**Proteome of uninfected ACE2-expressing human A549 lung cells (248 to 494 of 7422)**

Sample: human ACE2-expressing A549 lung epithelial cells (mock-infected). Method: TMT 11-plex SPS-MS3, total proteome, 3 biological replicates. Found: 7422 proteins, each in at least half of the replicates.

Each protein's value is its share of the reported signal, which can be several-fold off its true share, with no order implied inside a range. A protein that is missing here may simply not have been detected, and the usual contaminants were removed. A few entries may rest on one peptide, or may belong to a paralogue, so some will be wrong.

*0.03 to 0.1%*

| gene | description |
| --- | --- |
| ACACA | Acetyl-CoA carboxylase 1 |
| ACADVL | Very long-chain specific acyl-CoA dehydrogenase, mitochondrial |
| ACTR1A | Alpha-centractin |
| ADAR | Double-stranded RNA-specific adenosine deaminase |
| ADH5 | Alcohol dehydrogenase class-3 |
| AHCY | Adenosylhomocysteinase |
| AIFM1 | Apoptosis-inducing factor 1, mitochondrial |
| AKR1A1 | Aldo-keto reductase family 1 member A1 |
| AKR1C3 | Aldo-keto reductase family 1 member C3 |
| ALDH2 | Aldehyde dehydrogenase, mitochondrial |
| ANP32B | Acidic leucine-rich nuclear phosphoprotein 32 family member B |
| AP2A1 | AP-2 complex subunit alpha-1 |
| AP2M1 | AP-2 complex subunit mu |
| ARF1 | ADP-ribosylation factor 1 |
| ARHGEF1 | Rho guanine nucleotide exchange factor 1 |
| ASPH | Aspartyl/asparaginyl beta-hydroxylase |
| ATIC | Bifunctional purine biosynthesis protein ATIC |
| ATP5F1B | ATP synthase F(1) complex subunit beta, mitochondrial |
| BASP1 | Brain acid soluble protein 1 |
| CAP1 | Adenylyl cyclase-associated protein 1 |
| CAPN2 | Calpain-2 catalytic subunit |
| CAPRIN1 | Caprin-1 |
| CAPZB | F-actin-capping protein subunit beta |
| CBR1 | Carbonyl reductase [NADPH] 1 |
| CBX5 | Chromobox protein homolog 5 |
| CCT4 | T-complex protein 1 subunit delta |
| CCT6A | T-complex protein 1 subunit zeta |
| CCT7 | T-complex protein 1 subunit eta |
| CHCHD3 | MICOS complex subunit MIC19 |
| CKAP5 | Cytoskeleton-associated protein 5 |
| CLIP1 | CAP-Gly domain-containing linker protein 1 |
| CLTA | Clathrin light chain A |
| CNDP2 | Cytosolic non-specific dipeptidase |
| CNN3 | Calponin-3 |
| CNTN1 | Contactin-1 |
| COPB1 | Coatomer subunit beta |
| COPB2 | Coatomer subunit beta' |
| COPG1 | Coatomer subunit gamma-1 |
| CORO1C | Coronin-1C |
| COTL1 | Coactosin-like protein |
| COX4I1 | Cytochrome c oxidase subunit 4 isoform 1, mitochondrial |
| CRIP1 | Cysteine-rich protein 1 |
| CRYZ | Quinone oxidoreductase |
| CSDE1 | Cold shock domain-containing protein E1 |
| CSRP1 | Cysteine and glycine-rich protein 1 |
| CTPS1 | CTP synthase 1 |
| CTSB | Cathepsin B |
| CTSD | Cathepsin D |
| CUL4B | Cullin-4B |
| DARS1 | Aspartate--tRNA ligase, cytoplasmic |
| DCTN1 | Dynactin subunit 1 |
| DDB1 | DNA damage-binding protein 1 |
| DDX1 | ATP-dependent RNA helicase DDX1 |
| DDX17 | Probable ATP-dependent RNA helicase DDX17 |
| DDX3X | ATP-dependent RNA helicase DDX3X |
| DDX46 | Probable ATP-dependent RNA helicase DDX46 |
| DDX5 | Probable ATP-dependent RNA helicase DDX5 |
| DHX15 | ATP-dependent RNA helicase DHX15 |
| DIAPH1 | Protein diaphanous homolog 1 |
| DLD | Dihydrolipoyl dehydrogenase, mitochondrial |
| DNM3 | Dynamin-3 |
| DPP3 | Dipeptidyl peptidase 3 |
| DSTN | Destrin |
| ECH1 | Delta(3,5)-Delta(2,4)-dienoyl-CoA isomerase, mitochondrial |
| EEF1D | Elongation factor 1-delta |
| EFTUD2 | 116 kDa U5 small nuclear ribonucleoprotein component |
| EIF2S2 | Eukaryotic translation initiation factor 2 subunit 2 |
| EIF2S3 | Eukaryotic translation initiation factor 2 subunit 3 |
| EIF3B | Eukaryotic translation initiation factor 3 subunit B |
| EIF3C | Eukaryotic translation initiation factor 3 subunit C |
| EIF3I | Eukaryotic translation initiation factor 3 subunit I |
| EIF4A2 | Eukaryotic initiation factor 4A-II |
| EIF4B | Eukaryotic translation initiation factor 4B |
| EIF5B | Eukaryotic translation initiation factor 5B |
| ENO3 | Beta-enolase |
| ETFA | Electron transfer flavoprotein subunit alpha, mitochondrial |
| ETFB | Electron transfer flavoprotein subunit beta |
| FARSB | Phenylalanine--tRNA ligase beta subunit |
| FDPS | Farnesyl pyrophosphate synthase |
| FKBP3 | Peptidyl-prolyl cis-trans isomerase FKBP3 |
| FLII | Protein flightless-1 homolog |
| FSCN1 | Fascin |
| FUBP1 | Far upstream element-binding protein 1 |
| GART | Trifunctional purine biosynthetic protein adenosine-3 |
| GFPT1 | Glutamine--fructose-6-phosphate aminotransferase [isomerizing] 1 |
| GLOD4 | Glyoxalase domain-containing protein 4 |
| GLRX3 | Glutaredoxin-3 |
| GLS | Glutaminase kidney isoform, mitochondrial |
| GLUD1 | Glutamate dehydrogenase 1, mitochondrial |
| GOLGA4 | Golgin subfamily A member 4 |
| GOT2 | Aspartate aminotransferase, mitochondrial |
| GSR | Glutathione reductase, mitochondrial |
| GTF2I | General transcription factor II-I |
| HDGF | Hepatoma-derived growth factor |
| HK1 | Hexokinase-1 |
| HNRNPA1 | Heterogeneous nuclear ribonucleoprotein A1 |
| HNRNPF | Heterogeneous nuclear ribonucleoprotein F |
| HNRNPUL1 | Heterogeneous nuclear ribonucleoprotein U-like protein 1 |
| HSD17B4 | Peroxisomal multifunctional enzyme type 2 |
| HSPA2 | Heat shock-related 70 kDa protein 2 |
| IARS2 | Isoleucine--tRNA ligase, mitochondrial |
| IDE | Insulin-degrading enzyme |
| IDH3A | Isocitrate dehydrogenase [NAD] subunit alpha, mitochondrial |
| ILF3 | Interleukin enhancer-binding factor 3 |
| KARS1 | Lysine--tRNA ligase |
| KHDRBS1 | KH domain-containing, RNA-binding, signal transduction-associated protein 1 |
| KHSRP | Far upstream element-binding protein 2 |
| KIF5B | Kinesin-1 heavy chain |
| KPNB1 | Importin subunit beta-1 |
| KYNU | Kynureninase |
| LACTB2 | Endoribonuclease LACTB2 |
| LAP3 | Cytosol aminopeptidase |
| LARS1 | Leucine--tRNA ligase, cytoplasmic |
| LRRC59 | Leucine-rich repeat-containing protein 59 |
| LRRFIP1 | Leucine-rich repeat flightless-interacting protein 1 |
| MACROH2A1 | Core histone macro-H2A.1 |
| MARCKS | Myristoylated alanine-rich C-kinase substrate |
| MAT2A | S-adenosylmethionine synthase isoform type-2 |
| MCM3 | DNA replication licensing factor MCM3 |
| MCM6 | DNA replication licensing factor MCM6 |
| METAP2 | Methionine aminopeptidase 2 |
| MISP | Mitotic interactor and substrate of PLK1 |
| MPRIP | Myosin phosphatase Rho-interacting protein |
| MTDH | Protein LYRIC |
| MYH14 | Myosin-14 |
| MYO18A | Unconventional myosin-XVIIIa |
| MYO1B | Unconventional myosin-Ib |
| NAA15 | N-alpha-acetyltransferase 15, NatA auxiliary subunit |
| NARS1 | Asparagine--tRNA ligase, cytoplasmic |
| NASP | Nuclear autoantigenic sperm protein |
| NLN | Neurolysin, mitochondrial |
| NNT | NAD(P) transhydrogenase, mitochondrial |
| NOP56 | Nucleolar protein 56 |
| NSF | Vesicle-fusing ATPase |
| NUDC | Nuclear migration protein nudC |
| NUP93 | Nuclear pore complex protein Nup93 |
| OGDH | 2-oxoglutarate dehydrogenase complex component E1 |
| OLA1 | Obg-like ATPase 1 |
| PABPC1 | Polyadenylate-binding protein 1 |
| PAFAH1B1 | Platelet-activating factor acetylhydrolase IB subunit beta |
| PARK7 | Parkinson disease protein 7 |
| PARP1 | Poly [ADP-ribose] polymerase 1 |
| PCBP2 | Poly(rC)-binding protein 2 |
| PDAP1 | 28 kDa heat- and acid-stable phosphoprotein |
| PFKP | ATP-dependent 6-phosphofructokinase, platelet type |
| PITPNA | Phosphatidylinositol transfer protein alpha isoform |
| PKLR | Pyruvate kinase PKLR |
| POR | NADPH--cytochrome P450 reductase |
| PPM1G | Protein phosphatase 1G |
| PPP1R12A | Protein phosphatase 1 regulatory subunit 12A |
| PPP2R1A | Serine/threonine-protein phosphatase 2A 65 kDa regulatory subunit A alpha isoform |
| PRDX5 | Peroxiredoxin-5, mitochondrial |
| PRDX6 | Peroxiredoxin-6 |
| PSAP | Prosaposin |
| PSMA7 | Proteasome subunit alpha type-7 |
| PSMC1 | 26S proteasome regulatory subunit 4 |
| PSMC2 | 26S proteasome regulatory subunit 7 |
| PSMC3 | 26S proteasome regulatory subunit 6A |
| PSMC6 | 26S proteasome regulatory subunit 10B |
| PSMD11 | 26S proteasome non-ATPase regulatory subunit 11 |
| PSMD3 | 26S proteasome non-ATPase regulatory subunit 3 |
| PSME1 | Proteasome activator complex subunit 1 |
| PSME2 | Proteasome activator complex subunit 2 |
| PTGR1 | Prostaglandin reductase 1 |
| PYGL | Glycogen phosphorylase, liver form |
| RAB11B | Ras-related protein Rab-11B |
| RACK1 | Small ribosomal subunit protein RACK1 |
| RAD50 | DNA repair protein RAD50 |
| RBM25 | RNA-binding protein 25 |
| RCC2 | Protein RCC2 |
| RDX | Radixin |
| RECQL | ATP-dependent DNA helicase Q1 |
| RNPEP | Aminopeptidase B |
| ROCK2 | Rho-associated protein kinase 2 |
| RPL10A | Large ribosomal subunit protein uL1 |
| RPL14 | Large ribosomal subunit protein eL14 |
| RPL21 | Large ribosomal subunit protein eL21 |
| RPL23A | Large ribosomal subunit protein uL23 |
| RPL27A | Large ribosomal subunit protein uL15 |
| RPL31 | Large ribosomal subunit protein eL31 |
| RPL34 | Large ribosomal subunit protein eL34 |
| RPL35A | Large ribosomal subunit protein eL33 |
| RPL5 | Large ribosomal subunit protein uL18 |
| RPL9 | Large ribosomal subunit protein uL6 |
| RPS11 | Small ribosomal subunit protein uS17 |
| RPS13 | Small ribosomal subunit protein uS15 |
| RPS18 | Small ribosomal subunit protein uS13 |
| RPS2 | Small ribosomal subunit protein uS5 |
| RPS21 | Small ribosomal subunit protein eS21 |
| RPS24 | Small ribosomal subunit protein eS24 |
| RPS7 | Small ribosomal subunit protein eS7 |
| RPS8 | Small ribosomal subunit protein eS8 |
| RRM1 | Ribonucleoside-diphosphate reductase large subunit |
| RSL1D1 | Ribosomal L1 domain-containing protein 1 |
| RTCB | RNA-splicing ligase RtcB homolog |
| RUVBL1 | RuvB-like 1 |
| S100A10 | Protein S100-A10 |
| S100A11 | Protein S100-A11 |
| S100A6 | Protein S100-A6 |
| SEC23IP | SEC23-interacting protein |
| SEC31A | Protein transport protein Sec31A |
| SEPTIN2 | Septin-2 |
| SEPTIN7 | Septin-7 |
| SERPINB1 | Leukocyte elastase inhibitor |
| SET | Protein SET |
| SF3A1 | Splicing factor 3A subunit 1 |
| SF3B1 | Splicing factor 3B subunit 1 |
| SF3B2 | Splicing factor 3B subunit 2 |
| SF3B3 | Splicing factor 3B subunit 3 |
| SFN | 14-3-3 protein sigma |
| SHTN1 | Shootin-1 |
| SMC1A | Structural maintenance of chromosomes protein 1A |
| SMC2 | Structural maintenance of chromosomes protein 2 |
| SMC3 | Structural maintenance of chromosomes protein 3 |
| SMC4 | Structural maintenance of chromosomes protein 4 |
| SQOR | Sulfide:quinone oxidoreductase, mitochondrial |
| SSB | Lupus La protein |
| SSRP1 | FACT complex subunit SSRP1 |
| ST13 | Hsc70-interacting protein |
| STAT1 | Signal transducer and activator of transcription 1-alpha/beta |
| STAT3 | Signal transducer and activator of transcription 3 |
| STMN1 | Stathmin |
| STRAP | Serine-threonine kinase receptor-associated protein |
| STT3B | Dolichyl-diphosphooligosaccharide--protein glycosyltransferase subunit STT3B |
| SUPT16H | FACT complex subunit SPT16 |
| TAF15 | TATA-binding protein-associated factor 2N |
| TARS1 | Threonine--tRNA ligase 1, cytoplasmic |
| TCP1 | T-complex protein 1 subunit alpha |
| TFRC | Transferrin receptor protein 1 |
| THRAP3 | Thyroid hormone receptor-associated protein 3 |
| TNS3 | Tensin-3 |
| TOP1 | DNA topoisomerase 1 |
| TPT1 | Translationally-controlled tumor protein |
| TRAP1 | Heat shock protein 75 kDa, mitochondrial |
| TRIM25 | E3 ubiquitin/ISG15 ligase TRIM25 |
| TRIM28 | Transcription intermediary factor 1-beta |
| TWF1 | Twinfilin-1 |
| TXN | Thioredoxin |
| UBE2N | Ubiquitin-conjugating enzyme E2 N |
| UBR4 | E3 ubiquitin-protein ligase UBR4 |
| VDAC1 | Non-selective voltage-gated ion channel VDAC1 |
| VDAC2 | Non-selective voltage-gated ion channel VDAC2 |
| VDAC3 | Non-selective voltage-gated ion channel VDAC3 |
| XPO1 | Exportin-1 |
| YARS1 | Tyrosine--tRNA ligase, cytoplasmic |
| YWHAG | 14-3-3 protein gamma |
| YWHAQ | 14-3-3 protein theta |